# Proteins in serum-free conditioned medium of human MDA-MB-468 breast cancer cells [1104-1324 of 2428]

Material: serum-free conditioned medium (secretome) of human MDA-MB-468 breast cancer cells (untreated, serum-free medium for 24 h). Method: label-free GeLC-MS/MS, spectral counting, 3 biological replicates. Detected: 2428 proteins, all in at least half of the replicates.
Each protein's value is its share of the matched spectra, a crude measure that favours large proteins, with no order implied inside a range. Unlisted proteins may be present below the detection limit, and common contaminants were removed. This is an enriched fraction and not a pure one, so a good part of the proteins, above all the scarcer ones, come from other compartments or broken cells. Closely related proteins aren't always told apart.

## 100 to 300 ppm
- ABHD14B; annotated in: cytoplasm and nucleus
- ABI1; annotated in: cytoplasm and nucleus
- ACOT1/ACOT2; annotated in: cytoplasm and cytosol
- ACY1; annotated in: cytoplasm
- ACYP2
- ADAM9; annotated in: cell membrane and secreted
- AHCYL1/AHCYL2; annotated in: endoplasmic reticulum and cytoplasm
- ANG; annotated in: secreted and nucleus
- ANK3/ANK1; annotated in: cytoplasm and cytoskeleton
- ANP32E; annotated in: cytoplasm and nucleus
- ANXA4; annotated in: zymogen granule membrane
- ANXA6; annotated in: cytoplasm and melanosome
- ANXA7
- AP1G1; annotated in: Golgi and cytoplasmic vesicle
- AP1M1; annotated in: Golgi and cytoplasmic vesicle
- ARMT1
- ARPC3; annotated in: cytoplasm and cytoskeleton
- ARPC5; annotated in: cytoplasm and cytoskeleton
- ATP6AP1; annotated in: endoplasmic reticulum and cytoplasmic vesicle
- ATP6AP2; annotated in: endoplasmic reticulum and lysosome
- ATP6V1B2; annotated in: apical cell membrane and melanosome
- ATXN10; annotated in: cytoplasm and perinuclear region
- B4GALT5/B4GALT6; annotated in: Golgi
- B4GAT1; annotated in: Golgi
- BOC; annotated in: cell membrane
- BSG; annotated in: melanosome and cell membrane
- C2CD2L; annotated in: endoplasmic reticulum and cell membrane
- CARMIL1; annotated in: cytoplasm and cytoskeleton
- CBX5; annotated in: nucleus and chromosome
- CCDC6; annotated in: cytoplasm and cytoskeleton
- CHCHD2/CHCHD2P9; annotated in: nucleus and mitochondrion
- CHMP1B; annotated in: cytoplasm and cytosol
- CIAPIN1; annotated in: cytoplasm and nucleus
- CMAS; annotated in: nucleus
- COCH; annotated in: secreted and extracellular space
- COPS2; annotated in: cytoplasm and nucleus
- COPS5; annotated in: cytoplasm and cytosol
- CPNE1; annotated in: nucleus and cytoplasm
- CST3; annotated in: secreted
- CTSL/CTSK; annotated in: lysosome and apical cell membrane
- CTSS; annotated in: lysosome and secreted
- CUL3; annotated in: nucleus and Golgi
- CX3CL1; annotated in: cell membrane and secreted
- CYB5A; annotated in: endoplasmic reticulum and microsome membrane
- DERA; annotated in: cytoplasm and cytoplasmic granule
- DHPS
- DKK1/DKK2; annotated in: secreted
- DLG1; annotated in: cell membrane and basolateral cell membrane
- DNAJC9; annotated in: nucleus and cytoplasm
- DUT; annotated in: nucleus and mitochondrion
- DYNLL1; annotated in: cytoplasm and cytoskeleton
- ECHS1; annotated in: mitochondrion
- ECM1; annotated in: secreted and extracellular space
- ECPAS; annotated in: endoplasmic reticulum and endosome
- EFNA5; annotated in: cell membrane and membrane
- EIF2B1; annotated in: cytoplasm and cytosol
- EIF2S2; annotated in: cytoplasm and cytosol
- EIF4A2
- EIF4B
- EIF5; annotated in: cytoplasm
- ELOC; annotated in: nucleus
- ENO2; annotated in: cytoplasm and cell membrane
- ENOPH1; annotated in: cytoplasm and nucleus
- EPHX1; annotated in: microsome membrane and endoplasmic reticulum
- EPS15L1; annotated in: cell membrane and nucleus
- EPS8L1; annotated in: cytoplasm
- FAF1; annotated in: nucleus
- FAM3C; annotated in: secreted and cytoplasmic vesicle
- FEN1; annotated in: nucleus and nucleolus
- FLOT1; annotated in: cell membrane and endosome
- FSCN1; annotated in: cytoplasm and cytosol
- FUCA1; annotated in: lysosome
- FUS; annotated in: nucleus
- GALNT1; annotated in: Golgi and secreted
- GAS6; annotated in: secreted
- GATD3; annotated in: mitochondrion
- GCNT2; annotated in: Golgi
- GET3; annotated in: cytoplasm and endoplasmic reticulum
- GIPC1/GIPC3; annotated in: cytoplasm and membrane
- GMPR2
- GPS1; annotated in: cytoplasm and nucleus
- GRHPR
- GSTM3; annotated in: cytoplasm
- H2AZ2/H2AZ1; annotated in: nucleus and chromosome
- HK2; annotated in: mitochondrion and cytoplasm
- HMBS; annotated in: cytoplasm and cytosol
- HMGA1; annotated in: nucleus and chromosome
- ICOSLG; annotated in: cell membrane
- IDI1; annotated in: peroxisome
- IGFL1; annotated in: secreted
- IL1RAP; annotated in: cell membrane and secreted
- IL27RA; annotated in: membrane
- INHBB; annotated in: secreted
- IPO4; annotated in: cytoplasm and nucleus
- KIF23; annotated in: nucleus and cytoplasm
- KPNA6/KPNA5
- LIN7C; annotated in: cell membrane and basolateral cell membrane
- LOX; annotated in: secreted and extracellular space
- LRP8; annotated in: cell membrane and secreted
- LUC7L
- LUC7L2; annotated in: nucleus and nucleoplasm
- LXN; annotated in: cytoplasm
- MAN2B1; annotated in: lysosome
- MANEAL; annotated in: Golgi
- MARCKSL1; annotated in: cytoplasm and cytoskeleton
- MCM3; annotated in: nucleus and chromosome
- MCM4/MCM8; annotated in: nucleus and chromosome
- MEMO1
- MGAT1; annotated in: Golgi and cytoplasm
- MGP; annotated in: secreted
- MPZL1; annotated in: membrane
- MTAP; annotated in: cytoplasm and nucleus
- MYG1; annotated in: nucleus and nucleoplasm
- MYO1D; annotated in: cytoplasm and perikaryon
- NAA50; annotated in: cytoplasm and nucleus
- NAP1L1; annotated in: nucleus and melanosome
- NIF3L1; annotated in: cytoplasm and nucleus
- NOMO2/NOMO3/NOMO1; annotated in: endoplasmic reticulum
- NOP56; annotated in: nucleus and nucleolus
- NSF; annotated in: cytoplasm
- NT5C2; annotated in: cytoplasm and cytosol
- NTN1; annotated in: secreted and cytoplasm
- NUP37; annotated in: chromosome and centromere
- NUTF2; annotated in: cytoplasm and cytosol
- OAT; annotated in: mitochondrion
- OGFOD1; annotated in: cytoplasm and nucleus
- PAFAH1B2; annotated in: cytoplasm
- PCBD1; annotated in: cytoplasm and nucleus
- PCDHGC3; annotated in: cell membrane
- PDLIM5; annotated in: postsynaptic density and presynapse
- PFDN1
- PFDN5; annotated in: nucleus and cytoplasm
- PHF5A; annotated in: nucleus
- PHLDA2; annotated in: cytoplasm and membrane
- PKP3; annotated in: nucleus and cell junction
- PLA2G15; annotated in: lysosome and secreted
- PLAA; annotated in: nucleus and cytoplasm
- PLBD2; annotated in: lysosome
- PLIN3; annotated in: lipid droplet and endosome membrane
- PLXDC2; annotated in: membrane
- PODXL; annotated in: apical cell membrane and cell projection
- PPP1R7; annotated in: nucleus
- PPP2R2A/PPP2R2D/PPP2R2C
- PPP3CA; annotated in: cytoplasm and cell membrane
- PPP6C; annotated in: mitochondrion and cytoplasm
- PRKAR2A; annotated in: cytoplasm and cell membrane
- PROM2; annotated in: apical cell membrane and basolateral cell membrane
- PRPS2
- PRRC2C; annotated in: cytoplasm and stress granule
- PSG9/PSG8; annotated in: secreted
- PSMD7
- PSMD8
- PTGES3; annotated in: cytoplasm
- PTPRG; annotated in: membrane
- PTPRJ; annotated in: cell membrane and cell projection
- PTRHD1
- PURB/PURG; annotated in: nucleus
- PYGM
- RAB10; annotated in: cytoplasmic vesicle membrane and Golgi
- RAB2A; annotated in: endoplasmic reticulum and melanosome
- RAB5C; annotated in: cell membrane and early endosome membrane
- RAD23B; annotated in: nucleus and cytoplasm
- RALA; annotated in: cell membrane and cleavage furrow
- RALB; annotated in: cell membrane and midbody
- RAP2B; annotated in: recycling endosome membrane
- RBM8A; annotated in: nucleus and cytoplasm
- RBX1; annotated in: cytoplasm and nucleus
- RCC1; annotated in: nucleus and chromosome
- REEP5; annotated in: endoplasmic reticulum and sarcoplasmic reticulum membrane
- REXO2; annotated in: mitochondrion and cytoplasm
- RHOG; annotated in: cell membrane
- RNASE4; annotated in: secreted
- RPL13A/RPL13AP3; annotated in: cytoplasm
- RPL15; annotated in: cytoplasm
- RPL8; annotated in: cytoplasm
- RPLP2/RPLP1
- RPRD1B; annotated in: nucleus
- RPS19; annotated in: cytoplasm and nucleus
- RPS25; annotated in: cytoplasm
- RSU1
- RTRAF; annotated in: nucleus and cytoplasm
- SART3; annotated in: nucleus and nucleoplasm
- SBDS; annotated in: cytoplasm and nucleus
- SCRN1; annotated in: cytoplasm
- SEMA4D; annotated in: cell membrane
- SH3BGRL3; annotated in: cytoplasm and cytosol
- SKIC8; annotated in: nucleus and cytoplasm
- SLC5A6; annotated in: cell membrane and apical cell membrane
- SMPDL3B; annotated in: secreted and cell membrane
- SOD2; annotated in: mitochondrion
- SRP9; annotated in: cytoplasm
- SRRM2; annotated in: nucleus
- SRSF10/SRSF12; annotated in: nucleus and cytoplasm
- ST6GAL1; annotated in: Golgi and secreted
- SUGT1; annotated in: cytoplasm and nucleus
- SUMO1/SUMO1P1; annotated in: nucleus and cytoplasm
- SUPT5H; annotated in: nucleus
- TBCB; annotated in: cytoplasm and cytoskeleton
- TBCD; annotated in: cell junction and tight junction
- TES; annotated in: cytoplasm and cell junction
- THBS3
- TNFRSF12A; annotated in: membrane
- TOP1/TOP1MT; annotated in: nucleus and nucleolus
- TRAPPC3; annotated in: Golgi and endoplasmic reticulum
- TRIP10; annotated in: cytoplasm and cytoskeleton
- TSNAX; annotated in: cytoplasm and perinuclear region
- TSPAN6; annotated in: membrane
- TUBA1A/TUBA3D/TUBA3C/…; annotated in: cytoplasm and cytoskeleton
- TUBA1C; annotated in: cytoplasm and cytoskeleton
- TXNDC12; annotated in: endoplasmic reticulum
- UBA3
- UBE2M
- UBE4A; annotated in: cytoplasm
- UBLCP1; annotated in: nucleus
- UCHL3; annotated in: cytoplasm
- UCHL5; annotated in: cytoplasm and nucleus
- UNC45A; annotated in: cytoplasm and perinuclear region
- USP7; annotated in: nucleus and cytoplasm
- VEGFA; annotated in: cytoplasm and nucleus
- VTCN1; annotated in: cell membrane
- ZRANB2; annotated in: nucleus